## Dmel\CG17475 – Uncharacterized protein, isoform A in Drosophila melanogaster

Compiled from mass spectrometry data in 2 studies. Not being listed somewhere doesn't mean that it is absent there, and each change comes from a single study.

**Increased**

  whole third instar Drosophila melanogaster larvae; POLγ exonuclease-deficient mtDNA mutator vs tamas wild-type control: 1.9× (n=4)

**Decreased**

  dissected guts of adult male Drosophila melanogaster; P. entomophila infection (6 h) vs uninfected: 1.8× (n=5)
  dissected guts of adult male Drosophila melanogaster; P. entomophila infection (16 h) vs uninfected: 1.9× (n=5)
  dissected guts of adult female Drosophila melanogaster; P. entomophila infection (16 h) vs uninfected: 1.8× (n=5)